**orf19.8800, Phosphatidylinositol-binding protein in Candida albicans**

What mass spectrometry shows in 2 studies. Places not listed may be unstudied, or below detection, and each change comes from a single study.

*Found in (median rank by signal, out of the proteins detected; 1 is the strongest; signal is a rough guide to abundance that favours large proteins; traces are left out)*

- cultured cells; rank 1200 of 3300 (1 study)
- bone marrow-derived macrophages (Mus musculus with Candida albicans); rank 3200 of 9300 (1 study)

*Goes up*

- Lee medium vs YNB minimal medium [Candida albicans SC5314 cells]: 2.6x (n=4)
- Spider medium vs YNB minimal medium [Candida albicans SC5314 cells]: 1.8x (n=4)